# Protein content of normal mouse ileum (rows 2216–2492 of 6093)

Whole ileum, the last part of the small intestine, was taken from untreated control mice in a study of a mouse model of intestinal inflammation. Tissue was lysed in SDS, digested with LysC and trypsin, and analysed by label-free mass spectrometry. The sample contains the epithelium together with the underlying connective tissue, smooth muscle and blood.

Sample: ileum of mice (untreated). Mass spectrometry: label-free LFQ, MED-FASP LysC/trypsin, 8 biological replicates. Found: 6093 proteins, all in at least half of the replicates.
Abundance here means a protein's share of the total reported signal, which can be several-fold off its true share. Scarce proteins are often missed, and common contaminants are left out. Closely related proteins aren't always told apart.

gene_name	protein_name	share (ppm)
Sympk	Symplekin	50
Ccz1	Vacuolar fusion protein CCZ1 homolog	50
Nptn	Neuroplastin	50
Dnajc11	DnaJ homolog subfamily C member 11	50
Ifih1	Interferon-induced helicase C domain-containing protein 1	50
Epb41l1	Band 4.1-like protein 1	50
Lrrc1	Leucine-rich repeat-containing protein 1	50
Gnpnat1	Glucosamine 6-phosphate N-acetyltransferase	49
Timm13	Mitochondrial import inner membrane translocase subunit Tim13	49
Gtf2i	General transcription factor II-I	49
Pitpnb	Phosphatidylinositol transfer protein beta isoform	49
Supt6h	Transcription elongation factor SPT6	49
Rad23a	UV excision repair protein RAD23	49
Thy1	Thy-1 membrane glycoprotein	49
Ctss	Cathepsin S	49
P06330	Ig heavy chain V region AC38 205.12	49
Keap1	Kelch-like ECH-associated protein 1	49
Znf207	BUB3-interacting and GLEBS motif-containing protein ZNF207	49
Abracl	Costars family protein ABRACL	49
Rbm27	RNA-binding protein 27	49
U2af1	Splicing factor U2AF 35 kDa subunit	49
Prph	Peripherin	49
Dus3l	tRNA-dihydrouridine(47) synthase [NAD(P)(+)]-like	49
Gstz1	Maleylacetoacetate isomerase	49
Clca3b	Chloride channel accessory 3B	49
Akr1b7	Aldo-keto reductase family 1 member B7	49
Ralgapb	Ral GTPase-activating protein subunit beta	49
Myo1b	Unconventional myosin-Ib	49
Smpd2	Sphingomyelin phosphodiesterase 2	49
Cog3	Conserved oligomeric Golgi complex subunit 3	49
Dars2	Aspartate--tRNA ligase, mitochondrial	49
Cdipt	CDP-diacylglycerol--inositol 3-phosphatidyltransferase	49
Chordc1	Cysteine and histidine-rich domain-containing protein 1	48
Acad8	Isobutyryl-CoA dehydrogenase, mitochondrial	48
Iah1	Isoamyl acetate-hydrolyzing esterase 1 homolog	48
Prkca	Protein kinase C	48
Prrc2a	Protein PRRC2A	48
Kpna4	Importin subunit alpha-3	48
Akr1c12	Aldo-keto reductase a	48
Fam3d	Protein FAM3D	48
Nploc4	Nuclear protein localization protein 4 homolog	48
Ap3m1	AP-3 complex subunit mu-1	48
Sec16a	Protein transport protein Sec16A	48
Luzp1	Leucine zipper protein 1	48
Hectd1	E3 ubiquitin-protein ligase HECTD1	48
Ppan	Suppressor of SWI4 1 homolog	48
Ints3	Integrator complex subunit 3	48
Ufm1	Ubiquitin-fold modifier 1	48
Eif1	Eukaryotic translation initiation factor 1	48
Zmpste24	CAAX prenyl protease 1 homolog	48
Cct6b	T-complex protein 1 subunit zeta-2	48
Fam3c	Protein FAM3C	48
Mrps9	Small ribosomal subunit protein uS9m	48
Urod	Uroporphyrinogen decarboxylase	48
Snx6	Sorting nexin-6	48
Rdx	Radixin	48
Nfkb2	Nuclear factor NF-kappa-B p100 subunit	48
Cnpy2	Protein canopy homolog 2	48
Igkv1-110	Ig kappa chain V-II region 26-10	48
Setd3	Actin-histidine N-methyltransferase	47
Ttr	Transthyretin	47
Trappc3	Trafficking protein particle complex subunit 3	47
Acsf3	Malonate--CoA ligase ACSF3, mitochondrial	47
Stx8	Syntaxin-8	47
Mrps16	Small ribosomal subunit protein bS16m	47
Selenos	Selenoprotein S	47
Eps8	Epidermal growth factor receptor kinase substrate 8	47
Chmp2a	Charged multivesicular body protein 2a	47
Tstd1	Thiosulfate sulfurtransferase (rhodanese)-like domain containing 1	47
Ano6	Anoctamin-6	47
Slirp	SRA stem-loop-interacting RNA-binding protein, mitochondrial	47
Mtor	Serine/threonine-protein kinase mTOR	47
Msra	Mitochondrial peptide methionine sulfoxide reductase	47
Gltp	Glycolipid transfer protein	47
Patl1	Protein PAT1 homolog 1	47
Sepsecs	O-phosphoseryl-tRNA(Sec) selenium transferase	47
Cul5	Cullin-5	47
Hspbp1	Hsp70-binding protein 1	47
Slc10a2	Ileal sodium/bile acid cotransporter	47
Smad2	Mothers against decapentaplegic homolog 2	47
Cog4	Conserved oligomeric Golgi complex subunit 4	47
Mgat1	Alpha-1,3-mannosyl-glycoprotein 2-beta-N-acetylglucosaminyltransferase	47
Gsta4	Glutathione S-transferase A4	46
Gapvd1	GTPase-activating protein and VPS9 domain-containing protein 1	46
Sco2	Protein SCO2 homolog, mitochondrial	46
Larp4b	La-related protein 4B	46
Rab5b	Ras-related protein Rab-5B	46
Reg3g	Regenerating islet-derived protein 3-gamma	46
Septin8	Septin-8	46
Pcyt2	Ethanolamine-phosphate cytidylyltransferase	46
Mrps6	Small ribosomal subunit protein bS6m	46
Gpaa1	GPI-anchor transamidase component GPAA1	46
Pnpo	Pyridoxine-5'-phosphate oxidase	46
Snw1	SNW domain-containing protein 1	46
Ppp2r5e	Serine/threonine-protein phosphatase 2A 56 kDa regulatory subunit epsilon isoform	46
Nub1	NEDD8 ultimate buster 1	46
Arhgap17	Rho GTPase-activating protein 17	46
Hdhd2	Haloacid dehalogenase-like hydrolase domain-containing protein 2	46
Colgalt1	Procollagen galactosyltransferase 1	46
Smdt1	Essential MCU regulator, mitochondrial	46
Nit2	Omega-amidase NIT2	46
Glyr1	Cytokine-like nuclear factor N-PAC	46
Mrpl22	Large ribosomal subunit protein uL22m	46
Ube3c	Ubiquitin-protein ligase E3C	46
Entpd2	Ectonucleoside triphosphate diphosphohydrolase 2	46
H2-Eb1	H-2 class II histocompatibility antigen, E-B beta chain	46
Ppp6c	Serine/threonine-protein phosphatase 6 catalytic subunit	46
Dmd	Dystrophin	46
Abcg5	ATP-binding cassette sub-family G member 5	45
Akr1b8	Aldose reductase-related protein 2	45
Abhd11	sn-1-specific diacylglycerol lipase ABHD11	45
Coq5	2-methoxy-6-polyprenyl-1,4-benzoquinol methylase, mitochondrial	45
Acot11	Acyl-coenzyme A thioesterase 11	45
Tmco1	Calcium load-activated calcium channel	45
Cdk5	Cyclin-dependent kinase 5	45
Mrpl44	Large ribosomal subunit protein mL44	45
Rbm15	RNA-binding protein 15	45
Cops7a	COP9 signalosome complex subunit 7a	45
Mrps27	Small ribosomal subunit protein mS27	45
Edf1	Endothelial differentiation-related factor 1	45
Metap1	Methionine aminopeptidase 1	45
Abhd16a	Phosphatidylserine lipase ABHD16A	45
Smchd1	Structural maintenance of chromosomes flexible hinge domain-containing protein 1	45
Pi4ka	Phosphatidylinositol 4-kinase alpha	45
Isoc2a	Isochorismatase domain-containing protein 2A	45
Rexo2	Oligoribonuclease, mitochondrial	45
Dpm3	Dolichol-phosphate mannosyltransferase subunit 3	45
Taok3	Serine/threonine-protein kinase TAO3	45
Uba5	Ubiquitin-like modifier-activating enzyme 5	45
Ncapd2	Condensin complex subunit 1	45
Cldn15	Claudin-15	45
Tomm22	Mitochondrial import receptor subunit TOM22 homolog	45
Man1a1	Mannosyl-oligosaccharide 1,2-alpha-mannosidase IA	45
Lrrfip2	Leucine-rich repeat flightless-interacting protein 2	45
Wdr82	WD repeat-containing protein 82	44
Dap3	Small ribosomal subunit protein mS29	44
Hmgb3	High mobility group protein B3	44
Sephs1	Selenide, water dikinase 1	44
Armc10	Armadillo repeat-containing protein 10	44
Cpox	Oxygen-dependent coproporphyrinogen-III oxidase, mitochondrial	44
Xab2	Pre-mRNA-splicing factor SYF1	44
Stat6	Signal transducer and transcription activator 6	44
Mrpl37	Large ribosomal subunit protein mL37	44
Kpna2	Importin subunit alpha-1	44
Mcfd2	Multiple coagulation factor deficiency protein 2 homolog	44
Cops5	COP9 signalosome complex subunit 5	44
Dop1b	Protein DOP1B	44
Gstt2	Glutathione S-transferase theta-2	44
Tcirg1	V-type proton ATPase subunit a	44
Dhrs7	Dehydrogenase/reductase SDR family member 7	44
Lsm14a	Protein LSM14 homolog A	44
Cdk5rap3	CDK5 regulatory subunit-associated protein 3	44
C1galt1c1	C1GALT1-specific chaperone 1	44
Nudcd1	NudC domain-containing protein 1	44
Gbp3	Guanylate-binding protein 3	44
Nbas	Neuroblastoma amplified sequence	44
Mgll	Monoglyceride lipase	44
Eefsec	Selenocysteine-specific elongation factor	44
Aldh4a1	Delta-1-pyrroline-5-carboxylate dehydrogenase, mitochondrial	44
Vwf	von Willebrand factor	44
Rdh7	Retinol dehydrogenase 7	44
Ndrg2	Protein NDRG2	44
Tm6sf2	Transmembrane 6 superfamily member 2	44
Noc3l	Nucleolar complex protein 3 homolog	44
Serp1/Serp2	Stress-associated endoplasmic reticulum protein 1	44
Ifi30	Gamma-interferon-inducible lysosomal thiol reductase	43
Eef1e1	Eukaryotic translation elongation factor 1 epsilon-1	43
Mettl26	Methyltransferase-like 26	43
Cygb	Cytoglobin	43
Ppp4r3a	Serine/threonine-protein phosphatase 4 regulatory subunit 3A	43
Bzw2	eIF5-mimic protein 1	43
Slc67a1	Solute carrier family 22 member 18	43
Ahctf1	Protein ELYS	43
Abcb8	Mitochondrial potassium channel ATP-binding subunit	43
Osgep	tRNA N6-adenosine threonylcarbamoyltransferase	43
Dag1	Dystroglycan 1	43
Camsap3	Calmodulin-regulated spectrin-associated protein 3	43
Nagk	N-acetyl-D-glucosamine kinase	43
Ostc	Oligosaccharyltransferase complex subunit OSTC	43
Erg28	Ergosterol biosynthetic protein 28 homolog	43
Mia2	MIA SH3 domain ER export factor 2	43
Rab3d	Ras-related protein Rab-3D	43
Napg	Gamma-soluble NSF attachment protein	43
Gnl1	Guanine nucleotide-binding protein-like 1	43
Kcmf1	E3 ubiquitin-protein ligase KCMF1	43
Flad1	FAD synthase	43
Erlin1	Erlin-1	43
Tmem102	Transmembrane protein 102	43
Fkbp5	Peptidyl-prolyl cis-trans isomerase FKBP5	43
Tax1bp3	Tax1-binding protein 3	43
Cbx1	Chromobox protein homolog 1	43
Ndufb1	NADH dehydrogenase [ubiquinone] 1 beta subcomplex subunit 1	43
Snx12	Sorting nexin-12	43
Nup214	Nuclear pore complex protein Nup214	43
Gnpda1	Glucosamine-6-phosphate deaminase 1	43
Lrpap1	Alpha-2-macroglobulin receptor-associated protein	43
Uchl3/Uchl4	Ubiquitin carboxyl-terminal hydrolase isozyme L3	43
Cnn2	Calponin-2	43
Fuca1	Tissue alpha-L-fucosidase	43
Yars2	Tyrosine--tRNA ligase, mitochondrial	43
Sema4b	Semaphorin-4B	42
Cp	Ceruloplasmin	42
Nat10	RNA cytidine acetyltransferase	42
Mrpl9	Large ribosomal subunit protein bL9m	42
Dglucy	D-glutamate cyclase, mitochondrial	42
Igf2bp2	Insulin-like growth factor 2 mRNA-binding protein 2	42
Pik3r4	Phosphoinositide 3-kinase regulatory subunit 4	42
Entpd1	Ectonucleoside triphosphate diphosphohydrolase 1	42
Naxd	ATP-dependent (S)-NAD(P)H-hydrate dehydratase	42
Gsk3b	Glycogen synthase kinase-3 beta	42
Abcf2	ATP-binding cassette sub-family F member 2	42
Ubl4a	Ubiquitin-like protein 4A	42
Grhpr	Glyoxylate reductase/hydroxypyruvate reductase	42
Gtpbp4	GTP-binding protein 4	42
Elapor1	Endosome/lysosome-associated apoptosis and autophagy regulator 1	42
Ubr5	E3 ubiquitin-protein ligase UBR5	42
Smpdl3a	Cyclic GMP-AMP phosphodiesterase SMPDL3A	42
Ptrh2	Peptidyl-tRNA hydrolase 2, mitochondrial	42
Tinagl1	Tubulointerstitial nephritis antigen-like	42
Poldip2	Polymerase delta-interacting protein 2	42
Nutf2	Nuclear transport factor 2	42
Lrrc19	Leucine-rich repeat-containing protein 19	42
Pkp4	Plakophilin-4	42
Man2c1	Alpha-mannosidase 2C1	42
Atp6v1c1	V-type proton ATPase subunit C 1	41
Mrpl1	Large ribosomal subunit protein uL1m	41
Uba6	Ubiquitin-like modifier-activating enzyme 6	41
Sin3a	Paired amphipathic helix protein Sin3a	41
Helz2	3'-5' exoribonuclease HELZ2	41
Bcas1	Breast carcinoma-amplified sequence 1 homolog	41
Ubqln4	Ubiquilin-4	41
Rp2	Protein XRP2	41
Cnp	2',3'-cyclic-nucleotide 3'-phosphodiesterase	41
Pxn	Paxillin	41
Abcb10	ATP-binding cassette sub-family B member 10, mitochondrial	41
Cpsf3	Cleavage and polyadenylation specificity factor subunit 3	41
Actr10	Actin-related protein 10	41
Gmfb	Glia maturation factor beta	41
Pds5b	Sister chromatid cohesion protein PDS5 homolog B	41
Tcof1	Treacle protein	41
Ube4a	Ubiquitin conjugation factor E4 A	41
Oasl1	2'-5'-oligoadenylate synthase-like protein 1	41
Mrpl38	Large ribosomal subunit protein mL38	41
Sdsl	Serine dehydratase-like	41
Bri3bp	BRI3-binding protein	41
Pex16	Peroxisomal membrane protein PEX16	41
Rdh14	Retinol dehydrogenase 14	41
Slc6a19	Sodium-dependent neutral amino acid transporter B(0)AT1	41
Myo1g	Unconventional myosin-Ig	41
Dennd4c	DENN domain-containing protein 4C	41
Ceacam20	Cell adhesion molecule CEACAM20	41
Pik3c2a	Phosphatidylinositol 4-phosphate 3-kinase C2 domain-containing subunit alpha	41
Chgb	Secretogranin-1	41
Rab4a	Ras-related protein Rab-4A	41
Mapre2	Microtubule-associated protein RP/EB family member 2	41
Ppp1cc	Serine/threonine-protein phosphatase PP1-gamma catalytic subunit	41
Arhgap27	Rho GTPase-activating protein 27	41
Selenof	Selenoprotein F	40
Araf	Serine/threonine-protein kinase A-Raf	40
Rab35	Ras-related protein Rab-35	40
Pbld2	Phenazine biosynthesis-like domain-containing protein 2	40
Tmem205	Transmembrane protein 205	40
Gigyf2	GRB10-interacting GYF protein 2	40
Derl1	Derlin-1	40
D8Ertd738e	Leydig cell tumor 10 kDa protein homolog	40
Galnt3	Polypeptide N-acetylgalactosaminyltransferase 3	40
Nceh1	Neutral cholesterol ester hydrolase 1	40
Clip1	CAP-Gly domain-containing linker protein 1	40
Rabggta	Geranylgeranyl transferase type-2 subunit alpha	40
Tom1l2	TOM1-like protein 2	40
Rhot2	Mitochondrial Rho GTPase 2	40
Arid1a	AT-rich interactive domain-containing protein 1A	40
Cybb	NADPH oxidase 2	40
Tor1aip1	Torsin-1A-interacting protein 1	40
Cfb	Complement factor B	40
Itgav	Integrin alpha-V	40
Acadsb	Short/branched chain specific acyl-CoA dehydrogenase, mitochondrial	40